Endoplasmic reticulum protein 44 (ERP44) in Macaca fascicularis

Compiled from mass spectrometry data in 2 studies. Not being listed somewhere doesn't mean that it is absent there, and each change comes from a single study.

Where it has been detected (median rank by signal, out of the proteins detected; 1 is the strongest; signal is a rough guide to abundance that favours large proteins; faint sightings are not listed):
cerebral cortex	#1800 of 5300 (1 study)
spinal cord	#1900 of 5200 (1 study)

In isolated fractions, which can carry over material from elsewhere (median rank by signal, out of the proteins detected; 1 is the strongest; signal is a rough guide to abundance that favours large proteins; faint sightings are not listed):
cerebral cortex, synaptosomes	#1200 of 7900 (1 study)